# V-type proton ATPase 21 kDa proteolipid subunit, putative (PF3D7_1354400), Plasmodium falciparum

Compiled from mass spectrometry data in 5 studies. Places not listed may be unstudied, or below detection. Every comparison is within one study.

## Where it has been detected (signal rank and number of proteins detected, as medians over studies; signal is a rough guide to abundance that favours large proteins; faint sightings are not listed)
gametocytes | rank 350 of 4300 (1 study)
cultured cells | rank 660 of 3800 (2 studies, 490 to 840)
cultured cells (Plasmodium falciparum with Homo sapiens) | rank 1100 of 2500 (1 study)
asexual blood stage (Plasmodium falciparum with Homo sapiens) | rank 1800 of 5900 (1 study)

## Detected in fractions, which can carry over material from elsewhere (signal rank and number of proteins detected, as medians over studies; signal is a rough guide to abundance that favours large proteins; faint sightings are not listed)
gametocytes, 25-35% sucrose fraction | rank 44 of 1600 (1 study)
gametocytes, 35-45% sucrose fraction | rank 91 of 1700 (1 study)
gametocytes, 45-60% sucrose fraction | rank 110 of 1700 (1 study)